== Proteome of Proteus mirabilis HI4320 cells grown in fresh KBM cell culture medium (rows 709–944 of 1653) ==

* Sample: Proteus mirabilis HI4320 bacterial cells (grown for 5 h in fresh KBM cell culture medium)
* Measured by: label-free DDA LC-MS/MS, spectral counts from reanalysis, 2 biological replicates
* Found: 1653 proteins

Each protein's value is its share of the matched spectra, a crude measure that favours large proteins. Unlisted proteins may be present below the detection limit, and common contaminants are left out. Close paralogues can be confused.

709. pmfD – Chaperone protein PmfD [240 ppm]
710. AM402_17355 – Uncharacterized protein conserved in bacteria [240 ppm]
711. mltA – Membrane-bound lytic murein transglycosylase A [240 ppm]
712. metH – Methionine synthase [240 ppm]
713. wemJ – WemJ [240 ppm]
714. tssB – TssA [230 ppm]
715. uspE – Universal stress protein E [230 ppm]
716. HZ283_12155 – histidine kinase [230 ppm]
717. secF – Protein-export membrane protein SecF [230 ppm]
718. rsmB – Ribosomal RNA small subunit methyltransferase B [230 ppm]
719. cysE – Serine acetyltransferase [230 ppm]
720. murC – UDP-N-acetylmuramate--L-alanine ligase [230 ppm]
721. dbpA – ATP-dependent RNA helicase DbpA [230 ppm]
722. AM402_12910 – Lytic murein transglycosylase [230 ppm]
723. bamE – Outer membrane protein assembly factor BamE [230 ppm]
724. yjiA – GTPase [230 ppm]
725. artJ – Arginine ABC transporter substrate-binding protein [230 ppm]
726. AM402_05920 – Glutathionylspermidine synthase family protein [230 ppm]
727. wecB – UDP-N-acetylglucosamine 2-epimerase [230 ppm]
728. AM402_07600 – 26 kDa periplasmic immunogenic protein [230 ppm]
729. hflX – GTPase HflX [230 ppm]
730. purN – Phosphoribosylglycinamide formyltransferase [230 ppm]
731. ribB – 3,4-dihydroxy-2-butanone 4-phosphate synthase [230 ppm]
732. folA – Dihydrofolate reductase [220 ppm]
733. gabD – NAD-dependent succinate-semialdehyde dehydrogenase [220 ppm]
734. modE – DNA-binding transcriptional regulator ModE [220 ppm]
735. tyrR – HTH-type transcriptional regulatory protein TyrR [220 ppm]
736. hslV – ATP-dependent protease subunit HslV [220 ppm]
737. I3679_003595 – UPF0149 protein I3679_003595 [220 ppm]
738. rluD – Pseudouridine synthase [220 ppm]
739. nagZ – Beta-hexosaminidase [220 ppm]
740. queA – S-adenosylmethionine:tRNA ribosyltransferase-isomerase [220 ppm]
741. yihI – Der GTPase-activating protein YihI [220 ppm]
742. ubiB – Probable protein kinase UbiB [210 ppm]
743. amn – AMP nucleosidase [210 ppm]
744. pdxY – Pyridoxal kinase PdxY [210 ppm]
745. eda_3 – 2-dehydro-3-deoxy-phosphogluconate aldolase [210 ppm]
746. hemC – Porphobilinogen deaminase [210 ppm]
747. yeeZ – Uncharacterized protein [210 ppm]
748. NCTC11938_00712 – Methyltransferase domain [210 ppm]
749. wecG – UDP-N-acetyl-D-mannosaminuronic acid transferase [210 ppm]
750. AM402_00280 – Translocation and assembly module subunit TamA [210 ppm]
751. gpmB – Probable phosphoglycerate mutase GpmB [210 ppm]
752. ygiW – TIGR00156 family protein [210 ppm]
753. dhaK – phosphoenolpyruvate--glycerone phosphotransferase [210 ppm]
754. rlmB – 23S rRNA (guanosine-2'-O-)-methyltransferase RlmB [210 ppm]
755. mgtE – Magnesium transporter MgtE [210 ppm]
756. rsmI – Ribosomal RNA small subunit methyltransferase I [210 ppm]
757. selA – L-seryl-tRNA(Sec) selenium transferase [210 ppm]
758. glrR – Two-component system response regulator (Sigma-54 interacting regulator) [210 ppm]
759. AM402_20375 – C4-dicarboxylate ABC transporter [200 ppm]
760. yaaA – UPF0246 protein NCTC10975_01002 [200 ppm]
761. ribF – Riboflavin biosynthesis protein [200 ppm]
762. AM402_12020 – YciK family oxidoreductase [200 ppm]
763. nlpD_1 – Lipoprotein [200 ppm]
764. ycdY – Chaperone [200 ppm]
765. tatB – Sec-independent protein translocase protein TatB [200 ppm]
766. pmfA – Major fimbrial subunit [200 ppm]
767. arcB – Aerobic respiration control sensor protein [200 ppm]
768. NCTC11938_01067 – 3-oxoacyl-(Acyl carrier protein) synthase [200 ppm]
769. hybO – hydrogenase (acceptor) [200 ppm]
770. AM402_15045 – Lipoprotein [200 ppm]
771. chrR – Chromate reductase (NADPH-dependent FMN reductase) [200 ppm]
772. AM402_19455 – MDR efflux pump AcrAB transcriptional activator RobA [200 ppm]
773. mtnN – 5'-methylthioadenosine/S-adenosylhomocysteine nucleosidase [200 ppm]
774. cytR – DNA-binding transcriptional regulator CytR [200 ppm]
775. thyA – Thymidylate synthase [200 ppm]
776. minC – Probable septum site-determining protein MinC [200 ppm]
777. ksgA – Ribosomal RNA small subunit methyltransferase A [200 ppm]
778. budC – Diacetyl reductase [(S)-acetoin forming] [200 ppm]
779. hfq – RNA-binding protein Hfq [200 ppm]
780. leuB – 3-isopropylmalate dehydrogenase [200 ppm]
781. ychN – Protein YchN [200 ppm]
782. fabZ – 3-hydroxyacyl-[acyl-carrier-protein] dehydratase FabZ [200 ppm]
783. ycgL – YcgL domain-containing protein AM402_12915 [200 ppm]
784. lptE – LPS-assembly lipoprotein LptE [200 ppm]
785. fdoH_2 – Oxidoreductase, Fe-S subunit [200 ppm]
786. ydhY – Anaerobic reductase component B [200 ppm]
787. metN – D-methionine ABC transporter, ATP-binding protein [190 ppm]
788. mog – Molybdopterin adenylyltransferase [190 ppm]
789. mgsA – Methylglyoxal synthase [190 ppm]
790. queF – NADPH-dependent 7-cyano-7-deazaguanine reductase [190 ppm]
791. pmbA – Metalloprotease PmbA [190 ppm]
792. AM402_10785 – Putative glucose-6-phosphate 1-epimerase [190 ppm]
793. PW210_001185 – DUF4132 domain-containing protein [190 ppm]
794. truA – tRNA pseudouridine synthase A [190 ppm]
795. ycfS – L,D-transpeptidase [190 ppm]
796. glpQ – glycerophosphodiester phosphodiesterase [190 ppm]
797. nlpE – Copper homeostasis/adhesion lipoprotein NlpE [190 ppm]
798. ribE – Riboflavin synthase [190 ppm]
799. ubiF_3 – 2-octaprenyl-3-methyl-6-methoxy-1,4-benzoquinol hydroxylase [190 ppm]
800. purE – N5-carboxyaminoimidazole ribonucleotide mutase [190 ppm]
801. AM402_02715 – Cold-shock protein [190 ppm]
802. trmB – tRNA (guanine-N(7)-)-methyltransferase [190 ppm]
803. ttcA – tRNA-cytidine(32) 2-sulfurtransferase [190 ppm]
804. rnk – Regulator of nucleoside diphosphate kinase [190 ppm]
805. wemF – tRNA (cytidine(34)-2'-O)-methyltransferase [190 ppm]
806. ydfH – GntR-family transcriptional regulator [190 ppm]
807. fnr – FNR family transcription factor [180 ppm]
808. nuoI – NADH-quinone oxidoreductase subunit I [180 ppm]
809. yiiS – Protein of uncharacterized function (DUF406) [180 ppm]
810. oxyR – DNA-binding transcriptional regulator OxyR [180 ppm]
811. nagB – Glucosamine-6-phosphate deaminase [180 ppm]
812. bfr – Bacterioferritin [180 ppm]
813. ispH – 4-hydroxy-3-methylbut-2-enyl diphosphate reductase [180 ppm]
814. purK – N5-carboxyaminoimidazole ribonucleotide synthase [180 ppm]
815. rsuA – Pseudouridine synthase [180 ppm]
816. AM402_02025 – Selenocysteine-specific elongation factor [180 ppm]
817. sufI_1 – Repressor protein for FtsI [180 ppm]
818. AM402_12185 – Oxidoreductase [180 ppm]
819. arnD – Probable 4-deoxy-4-formamido-L-arabinose-phosphoundecaprenol deformylase ArnD [180 ppm]
820. pheA – Bifunctional chorismate mutase/prephenate dehydratase [180 ppm]
821. nudE – ADP compounds hydrolase NudE [180 ppm]
822. PW210_001614 – Aminotransferase class I/II-fold pyridoxal phosphate-dependent enzyme [180 ppm]
823. hxpB – 2-deoxyglucose-6-phosphatase [180 ppm]
824. folP – Dihydropteroate synthase [180 ppm]
825. murB – UDP-N-acetylenolpyruvoylglucosamine reductase [180 ppm]
826. corC – Magnesium and cobalt efflux protein CorC [180 ppm]
827. lexA – LexA repressor [180 ppm]
828. hscB – Co-chaperone protein HscB [180 ppm]
829. ycfH – Deoxyribonuclease [180 ppm]
830. tssM – Type VI secretion protein IcmF [180 ppm]
831. ispA – (2E,6E)-farnesyl diphosphate synthase [180 ppm]
832. ccm – Ccm1 protein [180 ppm, seen in 1 of 2]
833. AM402_18490 – Penicillin-binding protein 1B [180 ppm]
834. NCTC11938_00481 – HlyD-family secretion protein [180 ppm]
835. ybeD – UPF0250 protein NCTC10975_02487 [180 ppm]
836. mqo – Probable malate:quinone oxidoreductase [170 ppm]
837. glpX – Fructose-1,6-bisphosphatase [170 ppm]
838. ftsI – Peptidoglycan D,D-transpeptidase FtsI [170 ppm]
839. rpsL – 30S ribosomal protein S12 [170 ppm]
840. yciN – Protein of uncharacterized function (DUF2498) [170 ppm]
841. pflA – Pyruvate formate-lyase-activating enzyme [170 ppm]
842. dkgA – 2,5-diketo-D-gluconate reductase A [170 ppm]
843. yhbY – RNA-binding protein [170 ppm]
844. AM402_10600 – DUF4878 domain-containing protein [170 ppm]
845. ycgM – 2-keto-4-pentenoate hydratase/2-oxohepta-3-ene-1,7-dioic acid hydratase (Catechol pathway) [170 ppm]
846. deoC – Deoxyribose-phosphate aldolase [170 ppm]
847. cafA – Ribonuclease G [170 ppm]
848. dhaM – phosphoenolpyruvate--glycerone phosphotransferase [170 ppm]
849. sufD – Cysteine desulfurase activator complex subunit SufD [170 ppm]
850. truB – tRNA pseudouridine synthase B [170 ppm]
851. rlpA – Rare lipoprotein A [170 ppm]
852. rluC – Pseudouridine synthase [170 ppm]
853. nudC – NAD-capped RNA hydrolase NudC [160 ppm]
854. dnaE – DNA polymerase III subunit alpha [160 ppm]
855. amiC – N-acetylmuramoyl-L-alanine amidase AmiC [160 ppm]
856. cysM – Cysteine synthase [160 ppm]
857. AM402_07670 – 2-octaprenyl-6-methoxyphenyl hydroxylase [160 ppm, seen in 1 of 2]
858. AM402_16040 – Molybdate ABC transporter ATP-binding protein ModF [160 ppm, seen in 1 of 2]
859. PW210_001320 – DNA translocase FtsK [160 ppm]
860. uspF_1 – Universal stress protein [160 ppm]
861. AM402_05880 – Adenylate cyclase [160 ppm]
862. miaA – tRNA dimethylallyltransferase [160 ppm]
863. AM402_05655 – Dihydroxyacetone kinase subunit L [160 ppm]
864. PW210_002933 – Glycosyltransferase [160 ppm]
865. zipA – Cell division protein ZipA [160 ppm]
866. putA – Bifunctional protein PutA [160 ppm]
867. hflD – High frequency lysogenization protein HflD homolog [160 ppm]
868. prmB – Ribosomal protein uL3 glutamine methyltransferase [160 ppm]
869. atpE – ATP synthase subunit c [160 ppm]
870. NCTC10975_02928 – Putative signal transduction protein [160 ppm]
871. PW210_003902 – endopeptidase La [160 ppm]
872. thiL – Thiamine-monophosphate kinase [160 ppm]
873. aroC – Chorismate synthase [160 ppm]
874. yvcK – Putative gluconeogenesis factor [160 ppm]
875. yvdD – Cytokinin riboside 5'-monophosphate phosphoribohydrolase [160 ppm]
876. speG – Spermidine N(1)-acetyltransferase [160 ppm]
877. dusA – tRNA-dihydrouridine(20/20a) synthase [160 ppm]
878. ppsC – Zinc-binding dehydrogenase [160 ppm]
879. AM402_11870 – Oligopeptide ABC transporter substrate-binding protein OppA [160 ppm]
880. gmhB – D,D-heptose 1,7-bisphosphate phosphatase [160 ppm]
881. pepE – Dipeptidase E [160 ppm]
882. dppD – ABC-type dipeptide transporter [160 ppm]
883. NCTC11938_01417 – Uncharacterized protein [150 ppm]
884. arnT – Undecaprenyl phosphate-alpha-4-amino-4-deoxy-L-arabinose arabinosyl transferase [150 ppm]
885. amiD – N-acetylmuramoyl-L-alanine amidase [150 ppm]
886. orn – Oligoribonuclease [150 ppm]
887. mnmA – tRNA-specific 2-thiouridylase MnmA [150 ppm]
888. nadR – Nicotinamide-nucleotide adenylyltransferase [150 ppm, seen in 1 of 2]
889. mrgA – DNA starvation/stationary phase protection protein [150 ppm, seen in 1 of 2]
890. yhfA – OsmC-like protein [150 ppm]
891. glnB – Nitrogen regulatory protein P-II [150 ppm]
892. rfbA – Glucose-1-phosphate thymidylyltransferase [150 ppm]
893. A0A2X2BI44 – Uncharacterized protein [150 ppm]
894. glnE – Bifunctional glutamine synthetase adenylyltransferase/adenylyl-removing enzyme [150 ppm]
895. hypD – Hydrogenase maturation factor [150 ppm]
896. tatA – Sec-independent protein translocase protein TatA [150 ppm]
897. menC – o-succinylbenzoate synthase [150 ppm]
898. lpxC – UDP-3-O-acyl-N-acetylglucosamine deacetylase [150 ppm]
899. AM402_04550 – ISNCY family transposase [150 ppm]
900. yfeX_2 – Peroxidase [150 ppm]
901. dapB – 4-hydroxy-tetrahydrodipicolinate reductase [150 ppm]
902. AM402_00290 – Polyamine export protein [150 ppm]
903. yidA – Phosphatase [150 ppm]
904. ytfJ – Predicted transcriptional regulator [150 ppm]
905. dsdC – DNA-binding transcriptional regulator DsdC [150 ppm]
906. lpxD – UDP-3-O-(3-hydroxymyristoyl)glucosamine N-acyltransferase [150 ppm]
907. AM402_02030 – Phosphoethanolamine transferase [150 ppm]
908. prc_2 – Carboxy-terminal protease [140 ppm]
909. AM402_15690 – YbaK/aminoacyl-tRNA synthetase-associated domain-containing protein [140 ppm]
910. rosB – Putative cation:proton antiport protein [140 ppm]
911. I3679_014480 – Uncharacterized protein [140 ppm]
912. rrmJ – Ribosomal RNA large subunit methyltransferase E [140 ppm]
913. ilvB – Acetolactate synthase [140 ppm]
914. htrE_1 – F17 fimbrial usher [140 ppm]
915. hemG – Protoporphyrinogen IX dehydrogenase [quinone] [140 ppm]
916. lpp – Major outer membrane lipoprotein Lpp [140 ppm]
917. pgaC – Glycosyltransferase [140 ppm]
918. uvrC – UvrABC system protein C [140 ppm]
919. nfo – Probable endonuclease 4 [140 ppm]
920. plsC – 1-acyl-sn-glycerol-3-phosphate acyltransferase [140 ppm]
921. yoaE – Putative transporter [140 ppm]
922. gpsA_1 – Glycerol-3-phosphate dehydrogenase [140 ppm]
923. plaP – APC family permease [140 ppm]
924. secG – Protein-export membrane protein SecG [140 ppm]
925. tsr_2 – Methyl-accepting chemotaxis protein [140 ppm]
926. AM402_20630 – Lipoprotein [140 ppm]
927. NCTC10975_02151 – tRNA threonylcarbamoyladenosine biosynthesis protein TsaE [140 ppm]
928. hemN – Coproporphyrinogen-III oxidase [140 ppm]
929. A0A1L5JMW3 – Putative ATP-dependent endonuclease of the OLD family [140 ppm]
930. sufC – ABC transporter ATP-binding protein [140 ppm]
931. copA – Copper-exporting P-type ATPase [140 ppm]
932. AM402_14915 – Lysozyme inhibitor [140 ppm]
933. dmsB_1 – Anaerobic dimethyl sulfoxide reductase chain B [140 ppm]
934. oppB – Oligopeptide transport system permease protein OppB [140 ppm]
935. fruK – Phosphofructokinase [140 ppm]
936. anmK – Anhydro-N-acetylmuramic acid kinase [140 ppm]
937. AM402_14440 – Exodeoxyribonuclease I [140 ppm]
938. PW210_001069 – S-(hydroxymethyl)glutathione dehydrogenase [140 ppm]
939. slp – Lipoprotein [140 ppm]
940. ftsE – Cell division ATP-binding protein FtsE [140 ppm]
941. PW210_001020 – Bifunctional acetate--CoA ligase family protein/GNAT family N-acetyltransferase [130 ppm, seen in 1 of 2]
942. AM402_20245 – Allophanate hydrolase [130 ppm, seen in 1 of 2]
943. hyfI – Hydrogenase [130 ppm, seen in 1 of 2]
944. A0A379FFF3 – Acetyltransferase [130 ppm, seen in 1 of 2]